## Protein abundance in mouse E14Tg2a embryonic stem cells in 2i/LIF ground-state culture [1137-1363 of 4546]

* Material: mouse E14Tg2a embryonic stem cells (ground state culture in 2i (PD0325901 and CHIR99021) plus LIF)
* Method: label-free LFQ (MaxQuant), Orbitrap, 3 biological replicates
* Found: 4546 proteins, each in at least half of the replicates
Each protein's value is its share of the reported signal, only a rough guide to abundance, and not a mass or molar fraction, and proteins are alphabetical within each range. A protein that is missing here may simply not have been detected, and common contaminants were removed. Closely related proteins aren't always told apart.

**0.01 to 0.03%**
gene,name
Acaa1a/Acaa1b,"3-ketoacyl-CoA thiolase A, peroxisomal"
Acaa2,"3-ketoacyl-CoA thiolase, mitochondrial"
Acot7,Cytosolic acyl coenzyme A thioester hydrolase
Acp1,Low molecular weight phosphotyrosine protein phosphatase
Acp6,Lysophosphatidic acid phosphatase type 6
Acy1,Aminoacylase-1
Afdn,Afadin
Ahctf1,Protein ELYS
Alg13,UDP-N-acetylglucosamine transferase subunit ALG13
Ankrd17,Ankyrin repeat domain-containing protein 17
Anxa11,Annexin A11
Ap1m1,AP-1 complex subunit mu-1
Ap3d1,AP-3 complex subunit delta-1
Aqr,RNA helicase aquarius
Arf5,ADP-ribosylation factor 5
Arglu1,Arginine and glutamate-rich protein 1
Arid1a,AT-rich interactive domain-containing protein 1A
Arl8a,ADP-ribosylation factor-like protein 8A
Ash2l,Set1/Ash2 histone methyltransferase complex subunit ASH2
Aspscr1,Tether containing UBX domain for GLUT4
Atp5f1e,"ATP synthase F(1) complex subunit epsilon, mitochondrial"
Atp5me,"ATP synthase F(0) complex subunit e, mitochondrial"
Atp5mk,"ATP synthase F(0) complex subunit k, mitochondrial"
Atp6v1c1,V-type proton ATPase subunit C 1
Atrx,Transcriptional regulator ATRX
Bhmt,Betaine--homocysteine S-methyltransferase 1
Brd4,Bromodomain-containing protein 4
Bysl,Bystin
Cbr1,Carbonyl reductase [NADPH] 1
Cbx1,Chromobox protein homolog 1
Ccar1,Cell division cycle and apoptosis regulator protein 1
Cdk11b,Cyclin-dependent kinase 11B
Cebpz,CCAAT/enhancer-binding protein zeta
Cep55,Centrosomal protein of 55 kDa
Cggbp1,CGG triplet repeat-binding protein 1
Chchd2,Coiled-coil-helix-coiled-coil-helix domain-containing protein 2
Chtop,Chromatin target of PRMT1 protein
Cip2a,Protein CIP2A
Ckap2,Cytoskeleton-associated protein 2
Clic4,Chloride intracellular channel protein 4
Clint1,Clathrin interactor 1
Colgalt1,Procollagen galactosyltransferase 1
Copg2,Coatomer subunit gamma-2
Cops3,COP9 signalosome complex subunit 3
Cops5,COP9 signalosome complex subunit 5
Cops6,COP9 signalosome complex subunit 6
Cox5b,"Cytochrome c oxidase subunit 5B, mitochondrial"
Cpsf1,Cleavage and polyadenylation specificity factor subunit 1
Cpt1a,"Carnitine O-palmitoyltransferase 1, liver isoform"
Cstf1,Cleavage stimulation factor subunit 1
Ctcf,Transcriptional repressor CTCF
Cth,Cystathionine gamma-lyase
Ctsb,Cathepsin B
Cul3,Cullin-3
Cul5,Cullin-5
Cyrib,CYFIP-related Rac1 interactor B
Dctn2,Dynactin subunit 2
Dctpp1,dCTP pyrophosphatase 1
Ddx20,Probable ATP-dependent RNA helicase DDX20
Ddx54,ATP-dependent RNA helicase DDX54
Ddx56,Probable ATP-dependent RNA helicase DDX56
Dhrs1,Dehydrogenase/reductase SDR family member 1
Dhx36,ATP-dependent DNA/RNA helicase DHX36
Dido1,Death-inducer obliterator 1
Dnttip2,Deoxynucleotidyltransferase terminal-interacting protein 2
Dync1i2,Cytoplasmic dynein 1 intermediate chain 2
Eef1e1,Eukaryotic translation elongation factor 1 epsilon-1
Eif2b4,Translation initiation factor eIF2B subunit delta
Eif4a2,Eukaryotic initiation factor 4A-II
Eif6,Eukaryotic translation initiation factor 6
Elp3,Elongator complex protein 3
Erlin2,Erlin-2
Erp44,Endoplasmic reticulum resident protein 44
Ezh2,Histone-lysine N-methyltransferase EZH2
Fblim1,Filamin-binding LIM protein 1
Fermt2,Fermitin family homolog 2
Fkbp1a,Peptidyl-prolyl cis-trans isomerase FKBP1A
Fxr2,RNA-binding protein FXR2
Galk1,Galactokinase
Gfpt2,Glutamine--fructose-6-phosphate aminotransferase [isomerizing] 2
Gstm1,Glutathione S-transferase Mu 1
Gtf2e1,General transcription factor IIE subunit 1
Heatr3,HEAT repeat-containing protein 3
Herc4,Probable E3 ubiquitin-protein ligase HERC4
Hmbs,Porphobilinogen deaminase
Hnrnpdl,Heterogeneous nuclear ribonucleoprotein D-like
Hsd17b4,Peroxisomal multifunctional enzyme type 2
Ifitm3,Interferon-induced transmembrane protein 3
Ik,Protein Red
Itgb1,Integrin beta-1
Kdm3b,Lysine-specific demethylase 3B
Khdrbs1,"KH domain-containing, RNA-binding, signal transduction-associated protein 1"
Kif11,Kinesin-like protein KIF11
Kifc1,Kinesin-like protein KIFC1
Kpna4,Importin subunit alpha-3
Lamc1,Laminin subunit gamma-1
Lamp1,Lysosome-associated membrane glycoprotein 1
Llgl2,LLGL scribble cell polarity complex component 2
Lman2,Vesicular integral-membrane protein VIP36
Lmna,Prelamin-A/C
Lrrc40,Leucine-rich repeat-containing protein 40
M6pr,Cation-dependent mannose-6-phosphate receptor
Manf,Mesencephalic astrocyte-derived neurotrophic factor
Map1s,Microtubule-associated protein 1S
Mcmbp,Mini-chromosome maintenance complex-binding protein
Mdc1,Mediator of DNA damage checkpoint protein 1
Me1,NADP-dependent malic enzyme
Mesd,LRP chaperone MESD
Metap1,Methionine aminopeptidase 1
Mri1,Methylthioribose-1-phosphate isomerase
Mrpl12,Large ribosomal subunit protein bL12m
Myo1b,Unconventional myosin-Ib
Naa10,N-alpha-acetyltransferase 10
Nans,N-acetylneuraminate-9-phosphate synthase
Ncaph,Condensin complex subunit 2
Ncbp1,Nuclear cap-binding protein subunit 1
Ndufa9,"NADH dehydrogenase [ubiquinone] 1 alpha subcomplex subunit 9, mitochondrial"
Ndufs2,"NADH dehydrogenase [ubiquinone] iron-sulfur protein 2, mitochondrial"
Nherf1,Na(+)/H(+) exchange regulatory cofactor NHE-RF1
Nifk,MKI67 FHA domain-interacting nucleolar phosphoprotein
Nln,"Neurolysin, mitochondrial"
Nomo1,BOS complex subunit NOMO1
Nop14,Nucleolar protein 14
Nudcd2,NudC domain-containing protein 2
Nudcd3,NudC domain-containing protein 3
Nudt16l1,Tudor-interacting repair regulator protein
Nup188,Nucleoporin NUP188
Nup35,Nucleoporin NUP35
Nup62,Nuclear pore glycoprotein p62
Nvl,Nuclear valosin-containing protein-like
Nxf1,Nuclear RNA export factor 1
Oxsr1,Serine/threonine-protein kinase OSR1
Pak1ip1,p21-activated protein kinase-interacting protein 1
Pald1,Paladin
Pbdc1,Protein PBDC1
Pcnp,PEST proteolytic signal-containing nuclear protein
Pfdn1,Prefoldin subunit 1
Pfdn5,Prefoldin subunit 5
Pfdn6,Prefoldin subunit 6
Pgm3,Phosphoacetylglucosamine mutase
Pgp,Glycerol-3-phosphate phosphatase
Pipox,Peroxisomal sarcosine oxidase
Pola1,DNA polymerase alpha catalytic subunit
Ppan,Suppressor of SWI4 1 homolog
Ppp1r2,Protein phosphatase inhibitor 2
Ppp2r1b,Serine/threonine-protein phosphatase 2A 65 kDa regulatory subunit A beta isoform
Ppp4r3a,Serine/threonine-protein phosphatase 4 regulatory subunit 3A
Ppp5c,Serine/threonine-protein phosphatase 5
Ppwd1,Peptidylprolyl isomerase domain and WD repeat-containing protein 1
Prdx3,"Thioredoxin-dependent peroxide reductase, mitochondrial"
Prpsap1,Phosphoribosyl pyrophosphate synthase-associated protein 1
Prune1,Exopolyphosphatase PRUNE1
Psme4,Proteasome activator complex subunit 4
Psmg1,Proteasome assembly chaperone 1
Ptcd3,Small ribosomal subunit protein mS39
Ptgr1,Prostaglandin reductase 1
Ptms,Parathymosin
Ptpn6,Tyrosine-protein phosphatase non-receptor type 6
Ptrh2,"Peptidyl-tRNA hydrolase 2, mitochondrial"
Rab18,Ras-related protein Rab-18
Rab2a,Ras-related protein Rab-2A
Rabep1,Rab GTPase-binding effector protein 1
Rad50,DNA repair protein RAD50
Rae1,mRNA export factor
Rbpj,Recombining binding protein suppressor of hairless
Renbp,N-acylglucosamine 2-epimerase
Rex2,Reduced expression 2
Rfc3,Replication factor C subunit 3
Rnf2,E3 ubiquitin-protein ligase RING2
Rnps1,RNA-binding protein with serine-rich domain 1
Rpf2,Ribosome production factor 2 homolog
Rpl7l1,Large ribosomal subunit protein uL30-like 1
Rrp1,Ribosomal RNA processing protein 1 homolog A
Sall4,Sal-like protein 4
Sar1a,Small COPII coat GTPase SAR1A
Sec23a,Protein transport protein Sec23A
Sec24c,"SEC24 homolog C, COPII coat complex component"
Sec61b,Protein transport protein Sec61 subunit beta
Seh1l,Nucleoporin SEH1
Senp3,Sentrin-specific protease 3
Serpinb6,Serpin B6
Sfr1,Swi5-dependent recombination DNA repair protein 1 homolog
Sgpl1,Sphingosine-1-phosphate lyase 1
Sgta,Small glutamine-rich tetratricopeptide repeat-containing protein alpha
Sh3gl1,Endophilin-A2
Smarcd1,SWI/SNF-related matrix-associated actin-dependent regulator of chromatin subfamily D member 1
Smchd1,Structural maintenance of chromosomes flexible hinge domain-containing protein 1
Smpd4,Sphingomyelin phosphodiesterase 4
Smtnl2,Smoothelin-like protein 2
Snx3,Sorting nexin-3
Spag7,Sperm-associated antigen 7
Srp68,Signal recognition particle subunit SRP68
Sympk,Symplekin
Tbcd,Tubulin-specific chaperone D
Tes,Testin
Tmed10,Transmembrane emp24 domain-containing protein 10
Tmem265,Transmembrane protein 265
Tomm22,Mitochondrial import receptor subunit TOM22 homolog
Tubb3,Tubulin beta-3 chain
Twf2,Twinfilin-2
Txlna,Alpha-taxilin
Uba3,NEDD8-activating enzyme E1 catalytic subunit
Ube2c,Ubiquitin-conjugating enzyme E2 C
Ube2k,Ubiquitin-conjugating enzyme E2 K
Ube2v1,Ubiquitin-conjugating enzyme E2 variant 1
Ube2z,Ubiquitin-conjugating enzyme E2 Z
Ugdh,UDP-glucose 6-dehydrogenase
Uqcrb,Cytochrome b-c1 complex subunit 7
Urb2,URB2 ribosome biogenesis 2 homolog (S. cerevisiae)
Usp48,Ubiquitin carboxyl-terminal hydrolase 48
Utp18,U3 small nucleolar RNA-associated protein 18 homolog
Utp4,U3 small nucleolar RNA-associated protein 4 homolog
Utp6,U3 small nucleolar RNA-associated protein 6 homolog
Vac14,Protein VAC14 homolog
Vasp,Vasodilator-stimulated phosphoprotein
Vps26a,Vacuolar protein sorting-associated protein 26A
Vrk1,Serine/threonine-protein kinase VRK1
Wbp11,WW domain-binding protein 11
Wdhd1,WD repeat and HMG-box DNA-binding protein 1
Wdr12,Ribosome biogenesis protein WDR12
Wdtc1,WD and tetratricopeptide repeats protein 1
Xab2,Pre-mRNA-splicing factor SYF1
Xpot,Exportin-T
Xrcc6,X-ray repair cross-complementing protein 6
Zc3h15,Zinc finger CCCH domain-containing protein 15
Znf207,BUB3-interacting and GLEBS motif-containing protein ZNF207
Zpr1,Zinc finger protein ZPR1